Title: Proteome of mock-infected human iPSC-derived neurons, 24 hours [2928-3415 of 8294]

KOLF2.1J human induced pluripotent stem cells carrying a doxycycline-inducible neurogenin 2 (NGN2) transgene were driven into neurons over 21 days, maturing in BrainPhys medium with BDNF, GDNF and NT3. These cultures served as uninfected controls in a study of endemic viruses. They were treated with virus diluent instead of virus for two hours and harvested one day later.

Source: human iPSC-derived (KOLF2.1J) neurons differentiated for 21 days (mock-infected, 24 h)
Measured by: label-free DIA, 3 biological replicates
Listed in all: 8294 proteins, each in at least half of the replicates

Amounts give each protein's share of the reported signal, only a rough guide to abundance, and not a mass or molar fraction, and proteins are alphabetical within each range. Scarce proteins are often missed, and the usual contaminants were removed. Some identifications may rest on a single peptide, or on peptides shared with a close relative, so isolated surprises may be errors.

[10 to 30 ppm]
ABCD1, ATP-binding cassette sub-family D member 1
ABCF2, ATP-binding cassette sub-family F member 2
ABHD11, sn-1-specific diacylglycerol lipase ABHD11
ABLIM2, Actin-binding LIM protein 2
ABRAXAS2, BRISC complex subunit Abraxas 2
ACTR3B/ACTR3C, Actin-related protein 3B
ACVR2A/ACVR2B, Activin receptor type-2A
ADGB, Androglobin
ADGRG2, Adhesion G-protein coupled receptor G2
ADGRL3, Adhesion G protein-coupled receptor L3
AGO1, Protein argonaute-1
AGPAT5, 1-acyl-sn-glycerol-3-phosphate acyltransferase epsilon
AKAP9, A-kinase anchor protein 9
AKR1B15/AKR1B10, Aldo-keto reductase family 1 member B15
ALAD, Delta-aminolevulinic acid dehydratase
ALDH1L1/ALDH1L2, Cytosolic 10-formyltetrahydrofolate dehydrogenase
ALG5, Dolichyl-phosphate beta-glucosyltransferase
ALK, ALK tyrosine kinase receptor
ALS2, Alsin
AMT, Aminomethyltransferase, mitochondrial
ANKHD1/ANKRD17, Ankyrin repeat and KH domain-containing protein 1
ANKRD50, Ankyrin repeat domain-containing protein 50
ANKZF1, tRNA endonuclease ANKZF1
ANOS1, Anosmin-1
ANTXR1/ANTXR2, Anthrax toxin receptor 1
APBB1, Amyloid beta precursor protein binding family B member 1
ARFGEF3, Brefeldin A-inhibited guanine nucleotide-exchange protein 3
ARGLU1, Arginine and glutamate-rich protein 1
ARHGAP32, Rho GTPase-activating protein 32
ARHGEF18, Rho guanine nucleotide exchange factor 18
ARID1A, AT-rich interactive domain-containing protein 1A
ARID1B, AT-rich interactive domain-containing protein 1B
ARMC9, LisH domain-containing protein ARMC9
ARMH3, Armadillo-like helical domain-containing protein 3
ARPIN, Arpin
ASCC3, Activating signal cointegrator 1 complex subunit 3
ASH2L, Set1/Ash2 histone methyltransferase complex subunit ASH2
ASRGL1, Isoaspartyl peptidase/L-asparaginase
ATE1, Arginyl-tRNA--protein transferase 1
ATG2B, Autophagy-related protein 2 homolog B
ATP6AP2, Renin receptor
ATRX, Transcriptional regulator ATRX
AVL9, Late secretory pathway protein AVL9 homolog
BABAM1, BRISC and BRCA1-A complex member 1
BAG1, BAG family molecular chaperone regulator 1
BAIAP2, BAR/IMD domain-containing adapter protein 2
BAX, Apoptosis regulator BAX
BDH1, D-beta-hydroxybutyrate dehydrogenase, mitochondrial
BDNF, Neurotrophic factor BDNF precursor form
BRD3, Bromodomain-containing protein 3
BRD4, Bromodomain-containing protein 4
BRIX1, Ribosome biogenesis protein BRX1 homolog
BSN, Protein bassoon
BTF3, Transcription factor BTF3
BYSL, Bystin
C2CD2L, Phospholipid transfer protein C2CD2L
CAMLG, Guided entry of tail-anchored proteins factor CAMLG
CARMIL3, Capping protein, Arp2/3 and myosin-I linker protein 3
CASKIN1, Caskin-1
CBARP, Voltage-dependent calcium channel beta subunit-associated regulatory protein
CD59, CD59 glycoprotein
CDC16, Cell division cycle protein 16 homolog
CDC23, Cell division cycle protein 23 homolog
CDK11B/CDK11A, Cyclin-dependent kinase 11B
CELF5, CUGBP Elav-like family member 5
CEP97, Centrosomal protein of 97 kDa
CERS1, Ceramide synthase 1
CERS4, Ceramide synthase 4
CERT1, Ceramide transfer protein
CFDP1, Craniofacial development protein 1
CHD8, Chromodomain-helicase-DNA-binding protein 8
CHML, Rab proteins geranylgeranyltransferase component A 2
CLCN4, H(+)/Cl(-) exchange transporter 4
CLDN6, Claudin-6
CLIP3, CAP-Gly domain-containing linker protein 3
CLNS1A, Methylosome subunit pICln
CLPX, ATP-dependent clpX-like chaperone, mitochondrial
CLVS1, Clavesin-1
CNNM2, Metal transporter CNNM2
CNOT3, CCR4-NOT transcription complex subunit 3
CNR1, Cannabinoid receptor 1
CNTN5, Contactin-5
COASY, Bifunctional coenzyme A synthase
COG2, Conserved oligomeric Golgi complex subunit 2
COLGALT1, Procollagen galactosyltransferase 1
COMTD1, Catechol O-methyltransferase domain-containing protein 1
COPS7A, COP9 signalosome complex subunit 7a
COX7A2L, Cytochrome c oxidase subunit 7A2-like, mitochondrial
CPSF2, Cleavage and polyadenylation specificity factor subunit 2
CPT1C, Palmitoyl thioesterase CPT1C
CPVL, Probable serine carboxypeptidase CPVL
CRNKL1, Crooked neck-like protein 1
CRTC1, CREB-regulated transcription coactivator 1
CRYZL1, Quinone oxidoreductase-like protein 1
CSTF1, Cleavage stimulation factor subunit 1
CSTF3, Cleavage stimulation factor subunit 3
CTR9, RNA polymerase-associated protein CTR9 homolog
CTSL, Procathepsin L
CYLD, Ubiquitin carboxyl-terminal hydrolase CYLD
DACH1, Dachshund homolog 1
DCC, Netrin receptor DCC
DDHD2, Triacylglycerol hydrolase DDHD2
DGKE, Diacylglycerol kinase epsilon
DHTKD1, 2-oxoadipate dehydrogenase complex component E1
DHX29, ATP-dependent RNA helicase DHX29
DHX57, Putative ATP-dependent RNA helicase DHX57
DISP2, Protein dispatched homolog 2
DMXL1, DmX-like protein 1
DNAJC10, DnaJ homolog subfamily C member 10
DNAJC19, Mitochondrial import inner membrane translocase subunit TIM14
DNER, Delta and Notch-like epidermal growth factor-related receptor
DOCK4, Dedicator of cytokinesis protein 4
DPCD, Protein DPCD
DPF2/DPF1/KAT6B/…, Zinc finger protein ubi-d4
DPP7, Dipeptidyl peptidase 2
DTNA, Dystrobrevin alpha
DUSP12, Dual specificity protein phosphatase 12
DVL1, Segment polarity protein dishevelled homolog DVL-1
DYNLT3, Dynein light chain Tctex-type 3
EEA1, Early endosome antigen 1
EHBP1, EH domain-binding protein 1
EIPR1, EARP and GARP complex-interacting protein 1
ELP3, Elongator complex protein 3
EMC4, ER membrane protein complex subunit 4
EMC6, ER membrane protein complex subunit 6
EMC8, ER membrane protein complex subunit 8
EML2, Echinoderm microtubule-associated protein-like 2
EPHB1, Ephrin type-B receptor 1
EPPK1, Epiplakin
ERG28, Ergosterol biosynthetic protein 28 homolog
ERLEC1, Endoplasmic reticulum lectin 1
ESYT2, Extended synaptotagmin-2
EVI5L, EVI5-like protein
EXD2, Exonuclease 3'-5' domain-containing protein 2
EXOSC10, Exosome complex component 10
EXOSC8, Exosome complex component RRP43
FABP6, Gastrotropin
FADS1, Acyl-CoA (8-3)-desaturase
FAM50A, Protein FAM50A
FBXL18, F-box/LRR-repeat protein 18
FERRY3, Ferry endosomal RAB5 effector complex subunit 3
FHIP2A, FHF complex subunit HOOK interacting protein 2A
FITM2, Acyl-coenzyme A diphosphatase FITM2
FLNB, Filamin-B
FMC1, Protein FMC1 homolog
FNBP1, Formin-binding protein 1
FOXRED1, FAD-dependent oxidoreductase domain-containing protein 1
FRG1, Protein FRG1
GABRB3, Gamma-aminobutyric acid receptor subunit beta-3
GAK, Cyclin-G-associated kinase
GALNT16, Polypeptide N-acetylgalactosaminyltransferase 16
GATM, Glycine amidinotransferase, mitochondrial
GBA2, Non-lysosomal glucosylceramidase
GBF1, Golgi-specific brefeldin A-resistance guanine nucleotide exchange factor 1
GCH1, GTP cyclohydrolase 1
GEMIN5, Gem-associated protein 5
GFOD1, Glucose-fructose oxidoreductase domain-containing protein 1
GGT7, Glutathione hydrolase 7
GIGYF2, GRB10-interacting GYF protein 2
GIPC1/GIPC3, PDZ domain-containing protein GIPC1
GLYR1, Cytokine-like nuclear factor N-PAC
GNE, Bifunctional UDP-N-acetylglucosamine 2-epimerase/N-acetylmannosamine kinase
GNL3, Guanine nucleotide-binding protein-like 3
GOLGA3, Golgin subfamily A member 3
GOLPH3, Golgi phosphoprotein 3
GPC6, Glypican-6
GPM6B, Neuronal membrane glycoprotein M6-b
GRWD1, Glutamate-rich WD repeat-containing protein 1
GTF3C1, General transcription factor 3C polypeptide 1
GTF3C5, General transcription factor 3C polypeptide 5
GUCY1B1, Guanylate cyclase soluble subunit beta-1
GYG1, Glycogenin-1
GYG2, Glycogenin-2
HAX1, HCLS1-associated protein X-1
HDHD3, Haloacid dehalogenase-like hydrolase domain-containing protein 3
HEATR1, HEAT repeat-containing protein 1
HECTD3, E3 ubiquitin-protein ligase HECTD3
HERC1, Probable E3 ubiquitin-protein ligase HERC1
HIKESHI, Protein Hikeshi
HLA-G, HLA class I histocompatibility antigen, alpha chain G
HLCS, Biotin--protein ligase
HMG20A, High mobility group protein 20A
HOMER1, Homer protein homolog 1
HSPA14, Heat shock 70 kDa protein 14
HYCC2, Hyccin 2
IDE, Insulin-degrading enzyme
IFT25, Intraflagellar transport protein 25 homolog
IGBP1, Immunoglobulin-binding protein 1
IGSF8, Immunoglobulin superfamily member 8
ILKAP, Integrin-linked kinase-associated serine/threonine phosphatase 2C
INPP5A, Inositol polyphosphate-5-phosphatase A
ISL1, Insulin gene enhancer protein ISL-1
ITGA9, Integrin alpha-9
JMJD6, Bifunctional arginine demethylase and lysyl-hydroxylase JMJD6
JMJD7, Bifunctional peptidase and (3S)-lysyl hydroxylase JMJD7
JPT1, Jupiter microtubule associated homolog 1
KAZN, Kazrin
KCMF1, E3 ubiquitin-protein ligase KCMF1
KCTD12, BTB/POZ domain-containing protein KCTD12
KDSR, 3-ketodihydrosphingosine reductase
KHDRBS3, KH domain-containing, RNA-binding, signal transduction-associated protein 3
KIFBP, KIF-binding protein
KLHL9/KLHL13, Kelch-like protein 9
KRT18, Keratin, type I cytoskeletal 18
LEMD2, LEM domain-containing protein 2
LGMN, Legumain
LIPA, Lysosomal acid lipase/cholesteryl ester hydrolase
LPCAT3, Lysophospholipid acyltransferase 5
LPGAT1, Acyl-CoA:lysophosphatidylglycerol acyltransferase 1
LSM1, U6 snRNA-associated Sm-like protein LSm1
LYRM7, Complex III assembly factor LYRM7
MAGI1, Membrane-associated guanylate kinase, WW and PDZ domain-containing protein 1
MAL2, Protein MAL2
MAP2K7, Dual specificity mitogen-activated protein kinase kinase 7
MAPKAPK5, MAP kinase-activated protein kinase 5
MCM2, DNA replication licensing factor MCM2
MCM4, DNA replication licensing factor MCM4
MCU, Calcium uniporter protein, mitochondrial
MDN1, Midasin
MECR, Enoyl-[acyl-carrier-protein] reductase, mitochondrial
MEMO1, Protein MEMO1
MET, Hepatocyte growth factor receptor
METTL13, eEF1A lysine and N-terminal methyltransferase
METTL14, N(6)-adenosine-methyltransferase non-catalytic subunit METTL14
METTL9, Protein-L-histidine N-pros-methyltransferase
MFGE8, Lactadherin
Mgu, Uroporphyrinogen-III synthase
MICAL3, [F-actin]-monooxygenase MICAL3
MICALL1, MICAL-like protein 1
MICOS13, MICOS complex subunit MIC13
MLYCD, Malonyl-CoA decarboxylase, mitochondrial
MMAB, Corrinoid adenosyltransferase MMAB
MOB2, MOB kinase activator 2
MON2, Protein MON2 homolog
MPC1, Mitochondrial pyruvate carrier 1
MPI, Mannose-6-phosphate isomerase
MPPED2, Metallophosphoesterase MPPED2
MRE11, Double-strand break repair protein MRE11
MROH1, Maestro heat-like repeat-containing protein family member 1
MRPL10, Large ribosomal subunit protein uL10m
MRPL14, Large ribosomal subunit protein uL14m
MRPL2, Large ribosomal subunit protein uL2m
MRPL20, Large ribosomal subunit protein bL20m
MRPL23, Large ribosomal subunit protein uL23m
MRPL28, Large ribosomal subunit protein bL28m
MRPL34, Large ribosomal subunit protein bL34m
MRPL48, Large ribosomal subunit protein mL48
MRPS15, Small ribosomal subunit protein uS15m
MRPS31, Small ribosomal subunit protein mS31
MRPS35, Small ribosomal subunit protein mS35
MT-ND4, NADH-ubiquinone oxidoreductase chain 4
MT-ND6, NADH-ubiquinone oxidoreductase chain 6
MTOR, Serine/threonine-protein kinase mTOR
MTX1, Metaxin-1
MYCBP2, E3 ubiquitin-protein ligase MYCBP2
MYO6, Unconventional myosin-VI
NAA30, N-alpha-acetyltransferase 30
NADK2, NAD kinase 2, mitochondrial
NAGA, Alpha-N-acetylgalactosaminidase
NCBP3, Nuclear cap-binding protein subunit 3
NDN, Necdin
NELFCD, Negative elongation factor C/D
NEMF, Ribosome quality control complex subunit NEMF
NF2, Merlin
NGLY1, Peptide-N(4)-(N-acetyl-beta-glucosaminyl)asparagine amidase
NIFK, MKI67 FHA domain-interacting nucleolar phosphoprotein
NIPA1, Magnesium transporter NIPA1
NIPSNAP3B/NIPSNAP3A, Protein NipSnap homolog 3B
NLGN3, Neuroligin-3
NOL9, Polynucleotide 5'-hydroxyl-kinase NOL9
NOSIP, Nitric oxide synthase-interacting protein
NRBP2, Nuclear receptor-binding protein 2
NT5C, 5'(3')-deoxyribonucleotidase, cytosolic type
NT5DC1, 5'-nucleotidase domain-containing protein 1
NT5DC3, 5'-nucleotidase domain-containing protein 3
NTNG2, Netrin-G2
NUDT14, Uridine diphosphate glucose pyrophosphatase NUDT14
NUDT19, Acyl-coenzyme A diphosphatase NUDT19
NUP133, Nuclear pore complex protein Nup133
NUP188, Nucleoporin NUP188
NUP214, Nuclear pore complex protein Nup214
NUP43, Nucleoporin Nup43
NUP85, Nuclear pore complex protein Nup85
NUP88, Nuclear pore complex protein Nup88
OGFR, Opioid growth factor receptor
OPCML, Opioid-binding protein/cell adhesion molecule
OPTN, Optineurin
OSBP2, Oxysterol-binding protein 2
OSBPL5, Oxysterol-binding protein-related protein 5
PAK4, Serine/threonine-protein kinase PAK 4
PAK5/PAK4, Serine/threonine-protein kinase PAK 5
PANK1, Pantothenate kinase 1
PARD6B/PARD6G, Partitioning defective 6 homolog beta
PBRM1, Protein polybromo-1
PCDHA2/PCDHA5, Protocadherin alpha-2
PDCD10, Programmed cell death protein 10
PDCD2L, Programmed cell death protein 2-like
PDCD5, Programmed cell death protein 5
PDCL, Phosducin-like protein
PDS5B, Sister chromatid cohesion protein PDS5 homolog B
PEX5, Peroxisomal targeting signal 1 receptor
PFDN1, Prefoldin subunit 1
PFDN2, Prefoldin subunit 2
PFDN4, Prefoldin subunit 4
PHACTR4, Phosphatase and actin regulator 4
PHIP/BRWD1, PH-interacting protein
PI4KA, Phosphatidylinositol 4-kinase alpha
PIAS4, E3 SUMO-protein ligase PIAS4
PIK3C2B, Phosphatidylinositol 4-phosphate 3-kinase C2 domain-containing subunit beta
PIK3R1, Phosphatidylinositol 3-kinase regulatory subunit alpha
PIP4K2C, Phosphatidylinositol 5-phosphate 4-kinase type-2 gamma
PIP4P1, Type 1 phosphatidylinositol 4,5-bisphosphate 4-phosphatase
PITPNM2, Membrane-associated phosphatidylinositol transfer protein 2
PLCB4, 1-phosphatidylinositol 4,5-bisphosphate phosphodiesterase beta-4
PLPP6, Polyisoprenoid diphosphate/phosphate phosphohydrolase PLPP6
PLRG1, Pleiotropic regulator 1
POFUT1, GDP-fucose protein O-fucosyltransferase 1
POGLUT1, Protein O-glucosyltransferase 1
POLB, DNA polymerase beta
POLR2A, DNA-directed RNA polymerase II subunit RPB1
POLR2H, DNA-directed RNA polymerases I, II, and III subunit RPABC3
POMGNT2, Protein O-linked-mannose beta-1,4-N-acetylglucosaminyltransferase 2
POMK, Protein O-mannose kinase
PON1, Serum paraoxonase/arylesterase 1
POU3F2, POU domain, class 3, transcription factor 2
PPIL4, Peptidyl-prolyl cis-trans isomerase-like 4
PPP1R12A, Protein phosphatase 1 regulatory subunit 12A
PPP1R8, Nuclear inhibitor of protein phosphatase 1
PPP3R1, Calcineurin subunit B type 1
PPP4C, Serine/threonine-protein phosphatase 4 catalytic subunit
PPP6R2, Serine/threonine-protein phosphatase 6 regulatory subunit 2
PPT2, Lysosomal thioesterase PPT2
PRKAA2, 5'-AMP-activated protein kinase catalytic subunit alpha-2
PRPF3, U4/U6 small nuclear ribonucleoprotein Prp3
PRPF4, U4/U6 small nuclear ribonucleoprotein Prp4
PRRC2A, Protein PRRC2A
PRRC2B, Protein PRRC2B
PRRC2C, Protein PRRC2C
PRXL2B, Prostamide/prostaglandin F synthase
PSD3, PH and SEC7 domain-containing protein 3
PSME2, Proteasome activator complex subunit 2
PSME4, Proteasome activator complex subunit 4
PTDSS2, Phosphatidylserine synthase 2
PTK7, Inactive tyrosine-protein kinase 7
PTPRA, Receptor-type tyrosine-protein phosphatase alpha
PTPRG, Receptor-type tyrosine-protein phosphatase gamma
PTPRO, Receptor-type tyrosine-protein phosphatase O
PUM1, Pumilio homolog 1
PUM3, Pumilio homolog 3
PURA, Transcriptional activator protein Pur-alpha
PWP2, Periodic tryptophan protein 2 homolog
QRICH1, Transcriptional regulator QRICH1
QTRT2, Queuine tRNA-ribosyltransferase accessory subunit 2
RABEP1, Rab GTPase-binding effector protein 1
RABGAP1L, Rab GTPase-activating protein 1-like
RABGEF1, Rab5 GDP/GTP exchange factor
RAD50, DNA repair protein RAD50
RAF1, RAF proto-oncogene serine/threonine-protein kinase
RBM10/RBM5, RNA-binding protein 10
RBM22, Pre-mRNA-splicing factor RBM22
RBM3, RNA-binding protein 3
RBM5, RNA-binding protein 5
RDH14, Retinol dehydrogenase 14
RETREG2, Reticulophagy regulator 2
REXO2, Oligoribonuclease, mitochondrial
RIMBP2, RIMS-binding protein 2
RIMS3, Regulating synaptic membrane exocytosis protein 3
RIPOR1, Rho family-interacting cell polarization regulator 1
RNGTT, mRNA-capping enzyme
ROCK2, Rho-associated protein kinase 2
RPAP3, RNA polymerase II-associated protein 3
RPLP2, Large ribosomal subunit protein P2
RPRD1A, Regulation of nuclear pre-mRNA domain-containing protein 1A
RPS4Y1, Small ribosomal subunit protein eS4, Y isoform 1
RPS6KA1, Ribosomal protein S6 kinase alpha-1
RPTOR, Regulatory-associated protein of mTOR
RTL8B/RTL8A/RTL8C, Retrotransposon Gag-like protein 8B
RUFY1, RUN and FYVE domain-containing protein 1
RUNDC3B, RUN domain-containing protein 3B
SART1, U4/U6.U5 tri-snRNP-associated protein 1
SCAI, Protein SCAI
SCAPER, S phase cyclin A-associated protein in the endoplasmic reticulum
SDHC, Succinate dehydrogenase cytochrome b560 subunit, mitochondrial
SDK1, Protein sidekick-1
SELENBP1, Methanethiol oxidase
SELENOI, Ethanolaminephosphotransferase 1
SERINC3, Serine incorporator 3
SERPINB6/SERPINB8, Serpin B6
SERPINI1, Neuroserpin
SETD3, Actin-histidine N-methyltransferase
SH2B1, SH2B adapter protein 1
SH3BP4, SH3 domain-binding protein 4
SHANK2, SH3 and multiple ankyrin repeat domains protein 2
SIGMAR1, Sigma non-opioid intracellular receptor 1
SIRT3, NAD-dependent protein deacetylase sirtuin-3, mitochondrial
SKIC3, Superkiller complex protein 3
SLC12A6, Solute carrier family 12 member 6
SLC25A46, Mitochondrial outer membrane protein SLC25A46
SLC35B4, Nucleotide sugar transporter SLC35B4
SLC39A10, Zinc transporter ZIP10
SLIT1, Slit homolog 1 protein
SLTM, SAFB-like transcription modulator
SMARCE1, SWI/SNF-related matrix-associated actin-dependent regulator of chromatin subfamily E member 1
SMG8, Nonsense-mediated mRNA decay factor SMG8
SMPD4, Sphingomyelin phosphodiesterase 4
SMYD5, Protein-lysine N-trimethyltransferase SMYD5
SNF8, Vacuolar-sorting protein SNF8
SNX15, Sorting nexin-15
SNX17, Sorting nexin-17
SPIRE1, Protein spire homolog 1
SPTLC1, Serine palmitoyltransferase 1
SRPK1, SRSF protein kinase 1
SRRM1, Serine/arginine repetitive matrix protein 1
STAT1, Signal transducer and activator of transcription 1-alpha/beta
SUN2, SUN domain-containing protein 2
SUPT6H, Transcription elongation factor SPT6
SV2B, Synaptic vesicle glycoprotein 2B
SYT3, Synaptotagmin-3
TAB1, TGF-beta-activated kinase 1 and MAP3K7-binding protein 1
TARS2, Threonine--tRNA ligase, mitochondrial
TBC1D7, TBC1 domain family member 7
TCEAL2, Transcription elongation factor A protein-like 2
TECPR1, Tectonin beta-propeller repeat-containing protein 1
TERF2IP, Telomeric repeat-binding factor 2-interacting protein 1
TFB1M, Dimethyladenosine transferase 1, mitochondrial
TGFBRAP1, Transforming growth factor-beta receptor-associated protein 1
THNSL1, Threonine synthase-like 1
THOC2, THO complex subunit 2
THOP1, Thimet oligopeptidase
THUMPD3, tRNA (guanine(6)-N(2))-methyltransferase THUMP3
TIGAR, Fructose-2,6-bisphosphatase TIGAR
TIMM23B/TIMM23, Mitochondrial import inner membrane translocase subunit Tim23B
TIMMDC1, Complex I assembly factor TIMMDC1, mitochondrial
TIMP2, Metalloproteinase inhibitor 2
TMEM178B, Transmembrane protein 178B
TMEM198, Transmembrane protein 198
TMEM201, Transmembrane protein 201
TMEM245, Transmembrane protein 245
TMEM256, Transmembrane protein 256
TMEM70, Transmembrane protein 70, mitochondrial
TMSB15B/TMSB15A, Thymosin beta-15B
TPM1, Tropomyosin alpha-1 chain
TRAF6, TNF receptor-associated factor 6
TRAPPC12, Trafficking protein particle complex subunit 12
TRAPPC6B, Trafficking protein particle complex subunit 6B
TRIQK, Triple QxxK/R motif-containing protein
TRMT112, Multifunctional methyltransferase subunit TRM112-like protein
TSPAN18, Tetraspanin-18
TTC28, Tetratricopeptide repeat protein 28
TTC9C, Tetratricopeptide repeat protein 9C
TTL, Tubulin--tyrosine ligase
TUBGCP3, Gamma-tubulin complex component 3
TUSC2, Tumor suppressor candidate 2
TXNDC12, Thioredoxin domain-containing protein 12
TXNRD2, Thioredoxin reductase 2, mitochondrial
UAP1, UDP-N-acetylhexosamine pyrophosphorylase
UBE2L6, Ubiquitin/ISG15-conjugating enzyme E2 L6
UBE4A, Ubiquitin conjugation factor E4 A
UBXN7, UBX domain-containing protein 7
UFL1, E3 UFM1-protein ligase 1
ULK3, Serine/threonine-protein kinase ULK3
UNC119, Protein unc-119 homolog A
UNG, Uracil-DNA glycosylase
UPF3B, Regulator of nonsense transcripts 3B
USP39, Ubiquitin carboxyl-terminal hydrolase 39
VASP, Vasodilator-stimulated phosphoprotein
VAV2, Guanine nucleotide exchange factor VAV2
VGF, Neurosecretory protein VGF
VMA21, Vacuolar ATPase assembly integral membrane protein VMA21
VPS28, Vacuolar protein sorting-associated protein 28 homolog
VPS39, Vam6/Vps39-like protein
VPS41, Vacuolar protein sorting-associated protein 41 homolog
VPS52, Vacuolar protein sorting-associated protein 52 homolog
WBP11, WW domain-binding protein 11
WDR20, WD repeat-containing protein 20
WDR41, WD repeat-containing protein 41
WNK3, Serine/threonine-protein kinase WNK3
XAB2, Pre-mRNA-splicing factor SYF1
XXYLT1, Xyloside xylosyltransferase 1
YME1L1, ATP-dependent zinc metalloprotease YME1L1
YTHDC1, YTH domain-containing protein 1
ZC3H4, Zinc finger CCCH domain-containing protein 4
ZC3H7B, Zinc finger CCCH domain-containing protein 7B
ZC3HC1, Zinc finger C3HC-type protein 1
ZMYM2, Zinc finger MYM-type protein 2
ZMYM3, Zinc finger MYM-type protein 3
ZRANB2, Zinc finger Ran-binding domain-containing protein 2
ZW10, Centromere/kinetochore protein zw10 homolog